**CURT1A (Protein CURVATURE THYLAKOID 1A, chloroplastic), Arabidopsis thaliana [O04616]**

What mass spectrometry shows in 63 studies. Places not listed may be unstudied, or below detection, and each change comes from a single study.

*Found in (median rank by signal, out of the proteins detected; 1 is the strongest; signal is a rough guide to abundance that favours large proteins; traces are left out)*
shoot [no. 220 of 4400 (5 studies, 140 to 3400)]
leaf [no. 240 of 2500 (15 studies, middle half 120 to 370)]
seedling [no. 340 of 3800 (15 studies, middle half 280 to 670)]
whole plant [no. 430 of 4600 (5 studies, 91 to 1700)]
rosette [no. 390 of 3800 (3 studies, 370 to 700)]
seedling (Arabidopsis thaliana with Actinacidiphila cocklensis) [no. 470 of 2400 (1 study)]
seedling (Arabidopsis thaliana with Actinacidiphila bryophytorum) [no. 480 of 2400 (1 study)]
leaf epidermis (Arabidopsis thaliana with Fusarium graminearum) [no. 620 of 3600 (1 study)]
seed [no. 690 of 4400 (2 studies, 330 to 1000)]
leaf epidermis [no. 800 of 3700 (1 study)]
cultured cells [no. 870 of 3100 (2 studies, 500 to 1200)]
dry seed [no. 860 of 2800 (1 study)]
cell suspension culture [no. 1200 of 4800 (1 study)]
root [no. 2600 of 5400 (2 studies, 1100 to 4100)]

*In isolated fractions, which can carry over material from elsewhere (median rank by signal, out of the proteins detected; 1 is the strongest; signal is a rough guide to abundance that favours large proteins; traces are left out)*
shoot, thylakoids [no. 49 of 2600 (1 study)]
leaf, thylakoid BN-PAGE band 1 [no. 30 of 460 (1 study)]
leaf, membranes [no. 54 of 1500 (1 study)]
chloroplasts [no. 64 of 2000 (2 studies, 54 to 73)]
leaf, thylakoid membranes [no. 50 of 1100 (3 studies, 46 to 72)]
leaf, thylakoid BN-PAGE band 2 [no. 36 of 440 (1 study)]
leaf, thylakoid BN-PAGE band 3 [no. 46 of 380 (1 study)]
seed, polysomes [no. 280 of 5300 (1 study)]
thylakoid, stroma lamellae [no. 92 of 410 (1 study)]
leaf, chloroplasts [no. 200 of 1400 (1 study)]
leaf, cell wall [no. 610 of 2300 (1 study)]
seed, monosomes [no. 1400 of 6300 (1 study)]

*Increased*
whole seedlings of Arabidopsis thaliana Col-0 grown 3 days in the dark; 24 h white light vs 0 h (etiolated): 4-fold (n=3)
whole seedlings of Arabidopsis thaliana Col-0 grown 3 days in the dark; 48 h white light vs 0 h (etiolated): 6.6-fold (n=3)
whole seedlings of Arabidopsis thaliana Col-0 grown 3 days in the dark; 72 h white light vs 0 h (etiolated): 11-fold (n=3)
whole seedlings of Arabidopsis thaliana Col-0 grown 3 days in the dark; 96 h white light vs 0 h (etiolated): 12-fold (n=3)
Arabidopsis thaliana cell suspension cultures; light-grown vs dark-grown: 3.2-fold (n=4)

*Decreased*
rosette leaves of hydroponically grown Arabidopsis thaliana Col-0 plants; iron deficiency vs control: 1.8-fold (n=4)
rosette leaves of hydroponically grown Arabidopsis thaliana Col-0 plants; simultaneous copper and iron deficiency vs control: 1.8-fold (n=4)
leaves of 28-day-old Arabidopsis thaliana plants; pNHP1 line vs wild type: 1.7-fold (n=3)
leaves of 28-day-old Arabidopsis thaliana plants; pNHP2 line vs wild type: 1.9-fold (n=3)
seeds of Arabidopsis thaliana accession Col-0; imbibed (48 h) vs freshly harvested seeds, polysomal fraction: 5.7-fold (n=3)
seeds of Arabidopsis thaliana accession Cvi-0; imbibed (48 h) vs after-ripened seeds, monosomal fraction: 3-fold (n=3)
seeds of Arabidopsis thaliana accession Cvi-0 vs seeds of Arabidopsis thaliana accession Col-0; Cvi-0 vs Col-0, imbibed seeds, monosomal fraction: 5.3-fold (n=3)
seedlings of Arabidopsis thaliana Col-0; gun1-101 clpc1 double mutant (20 days) vs wild type (11 days): 1.6-fold (n=3)
seedlings of Arabidopsis thaliana Col-0; 150 mM NaCl for 2 days vs untreated, in Col-0: 1.6-fold (n=3)
6-day-old Arabidopsis thaliana Col-0 seedlings; lincomycin vs untreated, in Col-0: 11-fold (n=3)
6-day-old Arabidopsis thaliana gun1-102 mutant seedlings; lincomycin vs untreated, in gun1-102 mutant: 9.5-fold (n=3)
whole Arabidopsis thaliana plants; var1-1 mutant vs wild type, under cold stress at 12 °C: 2.6-fold (n=3)
shoots of 14-day-old Arabidopsis thaliana seedlings grown on MS Gelzan plates; proUBQ10::sfGFP-MfnG (OMY-producing) vs wild type: 1.5-fold (n=3)
Arabidopsis thaliana Col-0 plants; nitrogen starvation vs control with nitrogen: 2.4-fold (n=4)
Arabidopsis thaliana plants; nitrogen starvation vs control with nitrogen, in atg5 knockout: 1.7-fold (n=4)
Arabidopsis thaliana plants; nitrogen starvation vs control with nitrogen, in atg7 knockout: 1.6-fold (n=4)
Arabidopsis thaliana plants; nitrogen starvation vs control with nitrogen, in atg8 nine-gene mutant: 1.7-fold (n=4)

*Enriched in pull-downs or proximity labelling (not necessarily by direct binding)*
anti-GFP pull-downs from three-week-old Arabidopsis thaliana plants; SWP73B-YFP pull-down vs YFP-only control: 2.1-fold (n=6)

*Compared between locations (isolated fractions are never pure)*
Arabidopsis thaliana; purified trichomes vs trichome-depleted leaf: 17-fold lower (n=4)